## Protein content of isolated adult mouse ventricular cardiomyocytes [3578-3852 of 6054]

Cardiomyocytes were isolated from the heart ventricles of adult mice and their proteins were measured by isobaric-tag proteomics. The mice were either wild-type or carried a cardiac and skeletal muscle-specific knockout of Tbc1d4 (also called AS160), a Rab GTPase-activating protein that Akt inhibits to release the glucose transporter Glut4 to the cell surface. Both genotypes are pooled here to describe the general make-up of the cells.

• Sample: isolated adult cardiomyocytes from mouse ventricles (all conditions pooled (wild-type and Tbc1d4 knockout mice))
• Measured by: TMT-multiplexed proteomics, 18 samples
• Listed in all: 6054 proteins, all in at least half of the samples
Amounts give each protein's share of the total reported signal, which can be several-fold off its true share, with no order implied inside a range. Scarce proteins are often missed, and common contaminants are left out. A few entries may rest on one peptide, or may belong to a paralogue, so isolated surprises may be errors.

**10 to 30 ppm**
• Abcg2 Broad substrate specificity ATP-binding cassette transporter ABCG2 [Q7TMS5]
• Abhd5 1-acylglycerol-3-phosphate O-acyltransferase ABHD5 [Q9DBL9]
• Abi1 Abl interactor 1 [Q8CBW3]
• Acbd5 Acyl-CoA-binding domain-containing protein 5 [Q5XG73]
• Acsl3 Fatty acid CoA ligase Acsl3 [Q9CZW4]
• Adpgk ADP-dependent glucokinase [Q8VDL4]
• Afg2a ATPase family gene 2 protein homolog A [Q3UMC0]
• Akap7 A-kinase anchor protein 7 isoform gamma [Q7TN79]
• Ap1s2 AP-1 complex subunit sigma-2 [Q9DB50]
• Apbb1 Amyloid beta precursor protein binding family B member 1 [Q9QXJ1]
• Apoe Apolipoprotein E [P08226]
• Arfrp1 ADP-ribosylation factor-related protein 1 [Q8BXL7]
• Arglu1 Arginine and glutamate-rich protein 1 [Q3UL36]
• Arhgap18 Rho GTPase-activating protein 18 [Q8K0Q5]
• Arhgap35 Rho GTPase-activating protein 35 [Q91YM2]
• Atp2a3 Sarcoplasmic/endoplasmic reticulum calcium ATPase 3 [Q64518]
• Babam1 BRISC and BRCA1-A complex member 1 [Q3UI43]
• Bad Bcl2-associated agonist of cell death [Q61337]
• Bnip2 BCL2/adenovirus E1B 19 kDa protein-interacting protein 2 [O54940]
• Brap BRCA1-associated protein [Q99MP8]
• Bri3bp BRI3-binding protein [Q8BXV2]
• Btnl9 Butyrophilin-like protein 9 [Q8BJE2]
• Calcoco1 Calcium-binding and coiled-coil domain-containing protein 1 [Q8CGU1]
• Camsap1 Calmodulin-regulated spectrin-associated protein 1 [A2AHC3]
• Cant1 Soluble calcium-activated nucleotidase 1 [Q8VCF1]
• Cbx1 Chromobox protein homolog 1 [P83917]
• Cc2d1a Coiled-coil and C2 domain-containing protein 1A [Q8K1A6]
• Ccdc69 Coiled-coil domain-containing protein 69 [Q3TCJ8]
• Ccnb1 G2/mitotic-specific cyclin-B1 [P24860]
• Cdc123 Translation initiation factor eIF2 assembly protein [Q8CII2]
• Cdk17 Cyclin-dependent kinase 17 [Q8K0D0]
• Cdkn2c Cyclin-dependent kinase 4 inhibitor C [Q60772]
• Cers2 Ceramide synthase 2 [Q924Z4]
• Cggbp1 CGG triplet repeat-binding protein 1 [Q8BHG9]
• Clcn7 H(+)/Cl(-) exchange transporter 7 [O70496]
• Clec16a Protein CLEC16A [Q80U30]
• Cnot11 CCR4-NOT transcription complex subunit 11 [Q9CWN7]
• Cnp 2',3'-cyclic-nucleotide 3'-phosphodiesterase [P16330]
• Cog8 Conserved oligomeric Golgi complex subunit 8 [Q9JJA2]
• Col13a1 Collagen alpha-1(XIII) chain [Q9R1N9]
• Col4a1 Collagen alpha-1(IV) chain [P02463]
• Commd9 COMM domain-containing protein 9 [Q8K2Q0]
• Corin Atrial natriuretic peptide-converting enzyme [Q9Z319]
• Cox10 Protoheme IX farnesyltransferase, mitochondrial [Q8CFY5]
• Cpeb3 Cytoplasmic polyadenylation element-binding protein 3 [Q7TN99]
• Cr1l Complement component receptor 1-like protein [Q64735]
• Crnkl1 Crooked neck-like protein 1 [P63154]
• Crppa D-ribitol-5-phosphate cytidylyltransferase [Q5RJG7]
• Ctnnal1 Alpha-catulin [O88327]
• Ctsf Cathepsin F [Q9R013]
• Ctsh Pro-cathepsin H [P49935]
• Cul4b Cullin-4B [A2A432]
• Cygb Cytoglobin [Q9CX80]
• Cyp21 Steroid 21-hydroxylase [P03940]
• Dapk3 Death-associated protein kinase 3 [O54784]
• Dcaf1 DDB1- and CUL4-associated factor 1 [Q80TR8]
• Ddhd2 Triacylglycerol hydrolase DDHD2 [Q80Y98]
• Dennd5a DENN domain-containing protein 5A [Q6PAL8]
• Dmac1 Distal membrane-arm assembly complex protein 1 [Q9CQ00]
• Dusp28 Dual specificity phosphatase 28 [Q8BTR5]
• Eef1akmt1 EEF1A lysine methyltransferase 1 [Q9CY45]
• Eif2d Eukaryotic translation initiation factor 2D [Q61211]
• Elp4 Elongator complex protein 4 [Q9ER73]
• Endod1 Endonuclease domain-containing 1 protein [Q8C522]
• Enpp2 Autotaxin [Q9R1E6]
• Exosc10 Exosome complex component 10 [P56960]
• Ext2 Exostosin-2 [P70428]
• Extl2 Exostosin-like 2 [Q9ES89]
• Fas Tumor necrosis factor receptor superfamily member 6 [P25446]
• Fcgrt IgG receptor FcRn large subunit p51 [Q61559]
• Fer Tyrosine-protein kinase Fer [P70451]
• Fgfr1op2 FGFR1 oncogene partner 2 homolog [Q9CRA9]
• Fhl3 Four and a half LIM domains protein 3 [Q9R059]
• Fhod1 FH1/FH2 domain-containing protein 1 [Q6P9Q4]
• Fibp Acidic fibroblast growth factor intracellular-binding protein [Q9JI19]
• Fut8 Alpha-(1,6)-fucosyltransferase [Q9WTS2]
• Gad2 Glutamate decarboxylase 2 [P48320]
• Gatc Glutamyl-tRNA(Gln) amidotransferase subunit C, mitochondrial [Q8CBY0]
• Gck Hexokinase-4 [P52792]
• Gga3 ADP-ribosylation factor-binding protein GGA3 [Q8BMI3]
• Gipc1 PDZ domain-containing protein GIPC1 [Q9Z0G0]
• Gmppa Mannose-1-phosphate guanylyltransferase regulatory subunit alpha [Q922H4]
• Gmpr2 GMP reductase 2 [Q99L27]
• Gnao1 Guanine nucleotide-binding protein G(o) subunit alpha [P18872]
• Gpkow G-patch domain and KOW motifs-containing protein [Q56A08]
• Gtpbp6 Putative GTP-binding protein 6 [Q3U6U5]
• H3c1 Histone H3.1 [P68433]
• Hba Hemoglobin subunit alpha [P01942]
• Hexb Beta-hexosaminidase subunit beta [P20060]
• Hspa14 Heat shock 70 kDa protein 14 [Q99M31]
• Hspa1l Heat shock 70 kDa protein 1-like [P16627]
• Idi1 Isopentenyl-diphosphate Delta-isomerase 1 [P58044]
• Ifit3 Interferon-induced protein with tetratricopeptide repeats 3 [Q64345]
• Irs1 Insulin receptor substrate 1 [P35569]
• Isy1 Pre-mRNA-splicing factor ISY1 homolog [Q69ZQ2]
• Itch E3 ubiquitin-protein ligase Itchy [Q8C863]
• Itih2 Inter-alpha-trypsin inhibitor heavy chain H2 [Q61703]
• Iws1 Protein IWS1 homolog [Q8C1D8]
• Kalrn Kalirin [A2CG49]
• Kctd12 BTB/POZ domain-containing protein KCTD12 [Q6WVG3]
• Kptn KICSTOR complex protein kaptin [Q8VCX6]
• Lamtor5 Ragulator complex protein LAMTOR5 [Q9D1L9]
• Lbh Protein LBH [Q9CX60]
• Ldhc L-lactate dehydrogenase C chain [P00342]
• Letmd1 LETM1 domain-containing protein 1 [Q924L1]
• Lgmn Legumain [O89017]
• Lig3 DNA ligase 3 [P97386]
• Lima1 LIM domain and actin-binding protein 1 [Q9ERG0]
• Lipt2 Octanoyl-[acyl-carrier-protein]:protein N-octanoyltransferase LIPT2, mitochondrial [Q9D009]
• Llgl2 LLGL scribble cell polarity complex component 2 [Q3TJ91]
• Lmf2 Lipase maturation factor 2 [Q8C3X8]
• Lrch1 Leucine-rich repeat and calponin homology domain-containing protein 1 [P62046]
• Mad1l1 Mitotic spindle assembly checkpoint protein MAD1 [Q9WTX8]
• Mapk1ip1l MAPK-interacting and spindle-stabilizing protein-like [Q8BH93]
• Mapk3 Mitogen-activated protein kinase 3 [Q63844]
• Mbd2 Methyl-CpG-binding domain protein 2 [Q9Z2E1]
• Metap1d Methionine aminopeptidase 1D, mitochondrial [Q9CPW9]
• Mgme1 Mitochondrial genome maintenance exonuclease 1 [Q9CXC3]
• Mterf4 Transcription termination factor 4, mitochondrial [Q8BVN4]
• Mtf2 Metal-response element-binding transcription factor 2 [Q02395]
• Mtnd4l NADH-ubiquinone oxidoreductase chain 4L [P03903]
• Mvb12a Multivesicular body subunit 12A [Q78HU3]
• Mylk Myosin light chain kinase, smooth muscle [Q6PDN3]
• Myo1e Unconventional myosin-Ie [E9Q634]
• Ncor1 Nuclear receptor corepressor 1 [Q60974]
• Necap1 Adaptin ear-binding coat-associated protein 1 [Q9CR95]
• Nedd4l E3 ubiquitin-protein ligase NEDD4-like [Q8CFI0]
• Nop10 H/ACA ribonucleoprotein complex subunit 3 [Q9CQS2]
• Npc1 NPC intracellular cholesterol transporter 1 [O35604]
• Npc2 NPC intracellular cholesterol transporter 2 [Q9Z0J0]
• Nr3c1 Glucocorticoid receptor [P06537]
• Nrbp2 Nuclear receptor-binding protein 2 [Q91V36]
• Nrp1 Neuropilin-1 [P97333]
• Nubp1 Cytosolic Fe-S cluster assembly factor NUBP1 [Q9R060]
• Nubp2 Cytosolic Fe-S cluster assembly factor NUBP2 [Q9R061]
• Nvl Nuclear valosin-containing protein-like [Q9DBY8]
• P3h1 Prolyl 3-hydroxylase 1 [Q3V1T4]
• Pacs2 Phosphofurin acidic cluster sorting protein 2 [Q3V3Q7]
• Paf1 RNA polymerase II-associated factor 1 homolog [Q8K2T8]
• Parp12 Protein mono-ADP-ribosyltransferase PARP12 [Q8BZ20]
• Pde4dip Myomegalin [Q80YT7]
• Pdss2 All trans-polyprenyl-diphosphate synthase PDSS2 [Q33DR3]
• Pet117 Protein PET117 homolog, mitochondrial [P0DJF2]
• Pex6 Peroxisomal ATPase PEX6 [Q99LC9]
• Pgpep1 Pyroglutamyl-peptidase 1 [Q9ESW8]
• Pip5k1a Phosphatidylinositol 4-phosphate 5-kinase type-1 alpha [P70182]
• Plaat3 Phospholipase A and acyltransferase 3 [Q8R3U1]
• Plcb1 1-phosphatidylinositol 4,5-bisphosphate phosphodiesterase beta-1 [Q9Z1B3]
• Plch1 1-phosphatidylinositol 4,5-bisphosphate phosphodiesterase eta-1 [Q4KWH5]
• Polg DNA polymerase subunit gamma-1 [P54099]
• Polr2j DNA-directed RNA polymerase II subunit RPB11 [O08740]
• Ppcdc Phosphopantothenoylcysteine decarboxylase [Q8BZB2]
• Ppp1r9b Neurabin-2 [Q6R891]
• Ppp2ca Serine/threonine-protein phosphatase 2A catalytic subunit alpha isoform [P63330]
• Ppp2cb Serine/threonine-protein phosphatase 2A catalytic subunit beta isoform [P62715]
• Ppp4r3a Serine/threonine-protein phosphatase 4 regulatory subunit 3A [Q6P2K6]
• Psmd10 26S proteasome non-ATPase regulatory subunit 10 [Q9Z2X2]
• Psme3ip1 PSME3-interacting protein [Q91WE2]
• Ptbp3 Polypyrimidine tract-binding protein 3 [Q8BHD7]
• Ptpn3 Tyrosine-protein phosphatase non-receptor type 3 [A2ALK8]
• Pusl1 tRNA pseudouridine synthase-like 1 [A2ADA5]
• Q0VG49 Uncharacterized protein C15orf61 homolog
• Q5EBG8 Uncharacterized protein C1orf50 homolog
• Q8BN57 Protein C3orf33 homolog
• Q9CRC3 UPF0235 protein C15orf40 homolog
• Rad23a UV excision repair protein RAD23 homolog A [P54726]
• Rapgef2 Rap guanine nucleotide exchange factor 2 [Q8CHG7]
• Rbfox2 RNA binding protein fox-1 homolog 2 [Q8BP71]
• Rbm12 RNA-binding protein 12 [Q8R4X3]
• Rbm26 RNA-binding protein 26 [Q6NZN0]
• Rbm3 RNA-binding protein 3 [O89086]
• Rbp1 Retinol-binding protein 1 [Q00915]
• Rbsn Rabenosyn-5 [Q80Y56]
• Reps1 RalBP1-associated Eps domain-containing protein 1 [O54916]
• Rida 2-iminobutanoate/2-iminopropanoate deaminase [P52760]
• Rit1 GTP-binding protein Rit1 [P70426]
• Rnf11 RING finger protein 11 [Q9QYK7]
• Rpusd4 Pseudouridylate synthase RPUSD4, mitochondrial [Q9CWX4]
• Rraga Ras-related GTP-binding protein A [Q80X95]
• Safb2 Scaffold attachment factor B2 [Q80YR5]
• Saraf Store-operated calcium entry-associated regulatory factor [Q8R3Q0]
• Scamp2 Secretory carrier-associated membrane protein 2 [Q9ERN0]
• Sec22a Vesicle-trafficking protein SEC22a [Q8BH47]
• Sec31b Protein transport protein Sec31B [Q3TZ89]
• Selenos Selenoprotein S [Q9BCZ4]
• Septin6 Septin-6 [Q9R1T4]
• Septin8 Septin-8 [Q8CHH9]
• Sharpin Sharpin [Q91WA6]
• Sirt4 NAD-dependent protein lipoamidase sirtuin-4, mitochondrial [Q8R216]
• Slc25a16 Solute carrier family 25 member 16 [Q8C0K5]
• Slc25a29 Mitochondrial basic amino acids transporter [Q8BL03]
• Slc44a1 Choline transporter-like protein 1 [Q6X893]
• Slc44a2 Choline transporter-like protein 2 [Q8BY89]
• Smap Small acidic protein [Q9R0P4]
• Smarca4 SWI/SNF-related matrix-associated actin-dependent regulator of chromatin subfamily A member 4 [Q3TKT4]
• Smarcd3 SWI/SNF-related matrix-associated actin-dependent regulator of chromatin subfamily D member 3 [Q6P9Z1]
• Smco1 Single-pass membrane and coiled-coil domain-containing protein 1 [Q8CEZ1]
• Smcr8 Guanine nucleotide exchange protein SMCR8 [Q3UMB5]
• Smndc1 Survival of motor neuron-related-splicing factor 30 [Q8BGT7]
• Snx21 Sorting nexin-21 [Q3UR97]
• Sqstm1 Sequestosome-1 [Q64337]
• Srpk3 SRSF protein kinase 3 [Q9Z0G2]
• Sugp2 SURP and G-patch domain-containing protein 2 [Q8CH09]
• Supt6h Transcription elongation factor SPT6 [Q62383]
• Tacc1 Transforming acidic coiled-coil-containing protein 1 [Q6Y685]
• Tax1bp1 Tax1-binding protein 1 homolog [Q3UKC1]
• Tbc1d22a TBC1 domain family member 22A [Q8R5A6]
• Tbcc Tubulin-specific chaperone C [Q8VCN9]
• Tbk1 Serine/threonine-protein kinase TBK1 [Q9WUN2]
• Tdrkh Tudor and KH domain-containing protein [Q80VL1]
• Tecpr1 Tectonin beta-propeller repeat-containing protein 1 [Q80VP0]
• Tex2 Testis-expressed protein 2 [Q6ZPJ0]
• Thnsl2 Threonine synthase-like 2 [Q80W22]
• Thoc7 THO complex subunit 7 homolog [Q7TMY4]
• Tjap1 Tight junction-associated protein 1 [Q9DCD5]
• Tmbim6 Bax inhibitor 1 [Q9D2C7]
• Tmem106b Transmembrane protein 106B [Q80X71]
• Tmem168 Transmembrane protein 168 [Q91VX9]
• Tmem230 Transmembrane protein 230 [Q8CIB6]
• Tmem242 Transmembrane protein 242 [Q8VCR3]
• Tom1l1 TOM1-like protein 1 [Q923U0]
• Tra2b Transformer-2 protein homolog beta [P62996]
• Trappc10 Trafficking protein particle complex subunit 10 [Q3TLI0]
• Trappc13 Trafficking protein particle complex subunit 13 [Q3TIR1]
• Trappc2l Trafficking protein particle complex subunit 2-like protein [Q9JME7]
• Trappc3 Trafficking protein particle complex subunit 3 [O55013]
• Trim36 E3 ubiquitin-protein ligase Trim36 [Q80WG7]
• Trir Telomerase RNA component interacting RNase [Q9D735]
• Tsnax Translin-associated protein X [Q9QZE7]
• Tsr2 Pre-rRNA-processing protein TSR2 homolog [Q8C8T8]
• Tuba3a Tubulin alpha-3 chain [P05214]
• Ube4b Ubiquitin conjugation factor E4 B [Q9ES00]
• Uck2 Uridine-cytidine kinase 2 [Q99PM9]
• Ufc1 Ubiquitin-fold modifier-conjugating enzyme 1 [Q9CR09]
• Upf2 Regulator of nonsense transcripts 2 [A2AT37]
• Vamp2 Vesicle-associated membrane protein 2 [P63044]
• Vps41 Vacuolar protein sorting-associated protein 41 homolog [Q5KU39]
• Vti1a Vesicle transport through interaction with t-SNAREs homolog 1A [O89116]
• Wdr13 WD repeat-containing protein 13 [Q91V09]
• Wipi2 WD repeat domain phosphoinositide-interacting protein 2 [Q80W47]
• Wwox WW domain-containing oxidoreductase [Q91WL8]
• Wwp1 NEDD4-like E3 ubiquitin-protein ligase WWP1 [Q8BZZ3]
• Xpo5 Exportin-5 [Q924C1]
• Xrcc6 X-ray repair cross-complementing protein 6 [P23475]
• Yif1a Protein YIF1A [Q91XB7]
• Ythdf3 YTH domain-containing family protein 3 [Q8BYK6]
• Zc3h14 Zinc finger CCCH domain-containing protein 14 [Q8BJ05]
• Zer1 Protein zer-1 homolog [Q80ZJ6]
• Zfyve16 Zinc finger FYVE domain-containing protein 16 [Q80U44]
• Znf622 Cytoplasmic 60S subunit biogenesis factor ZNF622 [Q91VY9]

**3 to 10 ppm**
• Bloc1s2 Biogenesis of lysosome-related organelles complex 1 subunit 2 [Q9CWG9]
• Ccdc183 Coiled-coil domain-containing protein 183 [A2AJB1]
• Ccser2 Serine-rich coiled-coil domain-containing protein 2 [Q3UHI0]
• Cnbp CCHC-type zinc finger nucleic acid binding protein [P53996]
• Creld1 Protein disulfide isomerase Creld1 [Q91XD7]
• Csrp2 Cysteine and glycine-rich protein 2 [P97314]
• Ddrgk1 DDRGK domain-containing protein 1 [Q80WW9]
• Dhrs3 Short-chain dehydrogenase/reductase 3 [O88876]
• Dtd2 D-aminoacyl-tRNA deacylase 2 [Q8BHA3]
• Eif4e2 Eukaryotic translation initiation factor 4E type 2 [Q8BMB3]
• Exosc8 Exosome complex component RRP43 [Q9D753]
• Frmd5 FERM domain-containing protein 5 [Q6P5H6]
• Gorasp2 Golgi reassembly-stacking protein 2 [Q99JX3]
• Gpat3 Glycerol-3-phosphate acyltransferase 3 [Q8C0N2]
• Meak7 MTOR-associated protein MEAK7 [Q8K0P3]
• Mepce 7SK snRNA methylphosphate capping enzyme [Q8K3A9]
• Mvk Mevalonate kinase [Q9R008]
• Pik3ca Phosphatidylinositol 4,5-bisphosphate 3-kinase catalytic subunit alpha isoform [P42337]
• Pip4p2 Type 2 phosphatidylinositol 4,5-bisphosphate 4-phosphatase [Q9CZX7]
• Plscr3 Phospholipid scramblase 3 [Q9JIZ9]
• Prelid2 PRELI domain-containing protein 2 [Q0VBB0]
• Rab5if GEL complex subunit OPTI [Q9CQT9]
• Rgl2 Ral guanine nucleotide dissociation stimulator-like 2 [Q61193]
• Riox2 Ribosomal oxygenase 2 [Q8CD15]
• Ripor1 Rho family-interacting cell polarization regulator 1 [Q68FE6]